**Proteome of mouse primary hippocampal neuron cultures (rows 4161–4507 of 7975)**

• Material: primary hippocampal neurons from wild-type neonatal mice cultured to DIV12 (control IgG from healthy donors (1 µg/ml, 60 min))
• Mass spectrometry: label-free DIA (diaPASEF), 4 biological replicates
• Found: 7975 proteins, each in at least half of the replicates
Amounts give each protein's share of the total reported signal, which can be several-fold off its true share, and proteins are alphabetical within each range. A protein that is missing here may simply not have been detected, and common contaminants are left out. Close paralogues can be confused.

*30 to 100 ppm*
• Abca2 [P41234]
• Abhd17b [Q7M759]
• Acacb [E9Q4Z2]
• Actl6a [Q9Z2N8]
• Ago1 [Q8CJG1]
• Ahdc1 [Q6PAL7]
• Ahi1 [Q8K3E5]
• Ahnak [E9Q616]
• Aig1 [Q9D8B1]
• Anks1a [P59672]
• Arhgap12 [Q8C0D4]
• Arhgap31 [A6X8Z5]
• Arhgef25 [Q9CWR0]
• Arhgef4 [Q7TNR9]
• Arl10 [Q9QXJ4]
• Atp8a2 [P98200]
• Atxn3 [Q9CVD2]
• Bag1 [Q60739]
• Bak1 [O08734]
• Bcas2 [Q9D287]
• Bltp1 [A2AAE1]
• Bmpr2 [O35607]
• Ca5b [Q9QZA0]
• Cacng2 [O88602]
• Cadps2 [Q8BYR5]
• Cand2 [Q6ZQ73]
• Capn1 [O35350]
• Cbarp [Q66L44]
• Cbfb [Q08024]
• Cbs [Q91WT9]
• Ccdc25 [Q78PG9]
• Ccdc28b [Q8CEG5]
• Ccdc51 [Q3URS9]
• Cdh10 [P70408]
• Cdh4 [P39038]
• Cert1 [Q9EQG9]
• Cfap418 [Q3UJP5]
• Chchd1 [Q9CQA6]
• Chd1 [P40201]
• Chmp6 [P0C0A3]
• Chrm3 [Q9ERZ3]
• Chst11 [Q9JME2]
• Chst2 [Q80WV3]
• Chuk [Q60680]
• Clstn1 [Q9EPL2]
• Cmtm4 [Q8CJ61]
• Cnot7 [Q60809]
• Commd1 [Q8K4M5]
• Cox19 [Q8K0C8]
• Crim1 [Q9JLL0]
• Crnkl1 [P63154]
• Cstf1 [Q99LC2]
• Ctps2 [P70303]
• Ctr9 [Q62018]
• Cygb [Q9CX80]
• Cyp4x1 [Q6A152]
• Cyp7b1 [Q60991]
• Dcun1d4 [Q8CCA0]
• Ddx20 [Q9JJY4]
• Dgkz [Q80UP3]
• Dglucy [Q8BH86]
• Dhfr [P00375]
• Dlgap3 [Q6PFD5]
• Dnah7a [E9Q0T8]
• Dock1 [Q8BUR4]
• Dohh [Q99LN9]
• Dop1b [Q3UHQ6]
• Dync2h1 [Q45VK7]
• Dzip3 [Q7TPV2]
• Ebna1bp2 [Q9D903]
• Edc3 [Q8K2D3]
• Enoph1 [Q8BGB7]
• Epb41l5 [Q8BGS1]
• Epha5 [Q60629]
• Erbb4 [Q61527]
• Ergic2 [Q9CR89]
• Ergic3 [Q9CQE7]
• Fam171a1 [A2ATK9]
• Fam50a [Q9WV03]
• Fars2 [Q99M01]
• Fbxl15 [Q91W61]
• Fbxl20 [Q9CZV8]
• Fbxw9 [F8VPX2]
• Fcsk [Q7TMC8]
• Fem1aa [Q9Z2G1]
• Fnbp1l [Q8K012]
• Foxred1 [Q3TQB2]
• Frmd8 [Q3UFK8]
• Gale [Q8R059]
• Gemin8 [Q8BHE1]
• Gfra1 [P97785]
• Gfra2 [O08842]
• Gmds [Q8K0C9]
• Gmpr2 [Q99L27]
• Gne [Q91WG8]
• Golga3 [P55937]
• Gopc [Q8BH60]
• Gpam [Q61586]
• Gpr17 [Q6NS65]
• Gtf2b [P62915]
• Haghl [Q9DB32]
• Hars2 [Q99KK9]
• Hbs1l [Q69ZS7]
• Hebp1 [Q9R257]
• Hmgcr [Q01237]
• Hycc1 [Q6P9N1]
• Ift46 [Q9DB07]
• Igf2bp3 [Q9CPN8]
• Ik [Q9Z1M8]
• Irf2bp1 [Q8R3Y8]
• Jagn1 [Q5XKN4]
• Kdm4b [Q91VY5]
• Lats1 [Q8BYR2]
• Lmo7 [E9PYF4]
• Lpin2 [Q99PI5]
• Lpl [P11152]
• Lrch1 [P62046]
• Lrfn3 [Q8BLY3]
• Lrig1 [P70193]
• Lrrc8d [Q8BGR2]
• Lrrfip1 [Q3UZ39]
• Lrrn2 [Q6PHP6]
• Lsm3 [P62311]
• Lyn [P25911]
• Lynx1 [P0DP60]
• Lztfl1 [Q9JHQ5]
• Man2a2 [Q8BRK9]
• Map3k5 [O35099]
• Map7 [O88735]
• Mapkapk2 [P49138]
• Mboat2 [Q8R3I2]
• Mfap1a/Mfap1b [C0HKD8]
• Miga2 [Q8BK03]
• Mkrn2 [Q9ERV1]
• Mmp17 [Q9R0S3]
• Mob2 [Q8VI63]
• Mphosph8 [Q3TYA6]
• Mpv17 [P19258]
• Mrps26 [Q80ZS3]
• Naa30 [Q8CES0]
• Ndufaf5 [A2APY7]
• Nek7 [Q9ES74]
• Nhp2 [Q9CRB2]
• Nlrx1 [Q3TL44]
• Nova1 [Q9JKN6]
• Nprl3 [Q8VIJ8]
• Nubp2 [Q9R061]
• Nudt18 [Q3U2V3]
• Numb [Q9QZS3]
• Nup50 [Q9JIH2]
• Nup58 [Q8R332]
• Ormdl3 [Q9CPZ6]
• Oxsm [Q9D404]
• Pard6a [Q9Z101]
• Pcdh19 [Q80TF3]
• Pcsk2 [P21661]
• Pdcl3 [Q8BVF2]
• Pdk2 [Q9JK42]
• Pdzd8 [B9EJ80]
• Pex3 [Q9QXY9]
• Pik3r2 [O08908]
• Pip4p2 [Q9CZX7]
• Plcd1 [Q8R3B1]
• Pno1 [Q9CPS7]
• Ppfia1 [B2RXQ2]
• Ppil4 [Q9CXG3]
• Ppm1l [Q8BHN0]
• Ppp1r2 [Q9DCL8]
• Prr3 [Q811B5]
• Prrc2b [Q7TPM1]
• Psme4 [Q5SSW2]
• Ptp4a1 [Q63739]
• Ptprt [Q99M80]
• Ptrhd1 [D3Z4S3]
• Pum3 [Q8BKS9]
• Protein C1orf43 homolog (Q8R092)
• Rab11fip2 [G3XA57]
• Rasal2 [E9PW37]
• Rbms3 [Q8BWL5]
• Rftn1 [Q6A0D4]
• Rgs17 [Q9QZB0]
• Rhbdd2 [Q8VEK2]
• Rhoc [Q62159]
• Rngtt [O55236]
• Rpf2 [Q9JJ80]
• Rprd1a [Q8VDS4]
• Rprd2 [Q6NXI6]
• Rps6ka5 [Q8C050]
• Rrp12 [Q6P5B0]
• Rrs1 [Q9CYH6]
• Rufy1 [Q8BIJ7]
• S100a13 [P97352]
• Saraf [Q8R3Q0]
• Sbf2 [E9PXF8]
• Scamp2 [Q9ERN0]
• Sec14l1 [A8Y5H7]
• Seh1l [Q8R2U0]
• Selenos [Q9BCZ4]
• Sema7a [Q9QUR8]
• Serinc3 [Q9QZI9]
• Sesn2 [P58043]
• Shc3 [Q61120]
• Sigmar1 [O55242]
• Sirt3 [Q8R104]
• Skic3 [F8VPK0]
• Skt [A2AQ25]
• Slc22a23 [Q3UHH2]
• Slc35b1 [P97858]
• Slc7a11 [Q9WTR6]
• Smad4 [P97471]
• Smarcc1 [P97496]
• Snf8 [Q9CZ28]
• Sntb2 [Q61235]
• Srd5a3 [Q9WUP4]
• Sstr2 [P30875]
• Stag2 [O35638]
• Stmn4 [P63042]
• Ston2 [Q8BZ60]
• Sts [P50427]
• SWISS-PROT:Q86YZ3 [CON209]
• Tafa2 [Q7TPG7]
• Tango2 [P54797]
• Tbc1d14 [Q8CGA2]
• Tbc1d22b [Q80VE5]
• Tbc1d7 [Q9D0K0]
• Tbcc [Q8VCN9]
• Tcf25 [Q8R3L2]
• Tcf4 [Q60722]
• Telo2 [Q9DC40]
• Thra [P63058]
• Tmem131 [O70472]
• Tmem50b [Q9D1X9]
• Tmem97 [Q8VD00]
• Toe1 [Q9D2E2]
• Top2a [Q01320]
• Trim33 [Q99PP7]
• Trrap [Q80YV3]
• Ttc9c [Q810A3]
• Tubgcp3 [P58854]
• Txlna [Q6PAM1]
• Ubl7 [Q91W67]
• Ubxn4 [Q8VCH8]
• Ubxn7 [Q6P5G6]
• Urgcp [Q5NCI0]
• Wdr5 [P61965]
• Wdr59 [Q8C0M0]
• Wipi2 [Q80W47]
• Ythdf1 [P59326]
• Zc3h4 [Q6ZPZ3]
• Zfr2 [E9Q5M4]
• Zftraf1 [P0DW87]
• Zfyve1 [Q810J8]
• Zpr1 [Q62384]
• Zranb2 [Q9R020]

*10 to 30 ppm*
• Abracl [Q4KML4]
• Acad10 [Q8K370]
• Aftph [Q80WT5]
• Akap10 [O88845]
• Alg1 [Q921Q3]
• Amacr [O09174]
• Ap1s2 [Q9DB50]
• Ap4b1 [Q9WV76]
• Armh3 [Q6PD19]
• Asb1 [Q9WV74]
• Bhlhe22 [Q8C6A8]
• Braf [P28028]
• Brat1 [Q8C3R1]
• C1qtnf4 [Q8R066]
• C9orf72 [Q6DFW0]
• Cdc27 [A2A6Q5]
• Cdip1 [Q9DB75]
• Cnot11 [Q9CWN7]
• Cnot2 [Q8C5L3]
• Coq10a [A0A1W2P7J1]
• Cpsf2 [O35218]
• Creg1 [O88668]
• Crtc1 [Q68ED7]
• Dcp1a [Q91YD3]
• Dmxl1 [Q6PNC0]
• Dnajb2 [Q9QYI5]
• Elp5 [Q99L85]
• Epdr1 [Q99M71]
• Fam210a [Q8BGY7]
• Fbxo3 [Q9DC63]
• Fbxo7 [Q3U7U3]
• Gfer [P56213]
• Gprin3 [Q8BWS5]
• Gtdc1 [Q8BW56]
• Gtf2f2 [Q8R0A0]
• Herc2 [Q4U2R1]
• Hspa1l [P16627]
• Ikbkb [O88351]
• Ints14 [Q8R3P6]
• Iqgap1 [Q9JKF1]
• Itpk1 [Q8BYN3]
• Kcnj3 [P63250]
• Kiaa1671 [Q8BRV5]
• Ksr2 [Q3UVC0]
• Large1 [Q9Z1M7]
• Lemd2 [Q6DVA0]
• Lhpp [Q9D7I5]
• Lmtk2 [Q3TYD6]
• Lsm7 [Q9CQQ8]
• Map9 [Q3TRR0]
• Mcrs1 [Q99L90]
• Mfn1 [Q811U4]
• Mgrn1 [Q9D074]
• Mrpl48 [Q8JZS9]
• Mrps21 [P58059]
• Nelfb [Q8C4Y3]
• Nup107 [Q8BH74]
• Nup98 [Q6PFD9]
• Odr4 [Q4PJX1]
• Ogfrl1 [Q8VE52]
• Olfm2 [Q8BM13]
• Pcdh10 [E9PX28]
• Pcdhgc4 [Q91XX0]
• Pdss2 [Q33DR3]
• Pou3f3 [P31361]
• Mitochondrial protein C2orf69 homolog (Q9D9H8)
• Qsox2 [Q3TMX7]
• Ramac [Q9CQY2]
• Reps1 [O54916]
• Rfk [Q8CFV9]
• Sidt1 [Q6AXF6]
• Slc25a15 [Q9WVD5]
• Slc25a53 [E9PZF7]
• Slc35e1 [Q8CD26]
• Slit3 [Q9WVB4]
• Smarcad1 [Q04692]
• Smarcal1 [Q8BJL0]
• Smcr8 [Q3UMB5]
• Smg1 [Q8BKX6]
• Snx7 [Q9CY18]
• Srp19 [Q9D7A6]
• Tbc1d1 [Q60949]
• Tbc1d22a [Q8R5A6]
• Tenm3 [Q9WTS6]
• Tmem87a [Q8BXN9]
• Trpc4ap [Q9JLV2]
• Tsc22d1 [P62500]
• Tub [P50586]
• Ubl3 [Q9Z2M6]
• Wdr24 [Q8CFJ9]
• Ythdc1 [E9Q5K9]
• Zfp871 [G5E905]
• Zmiz2 [Q8CIE2]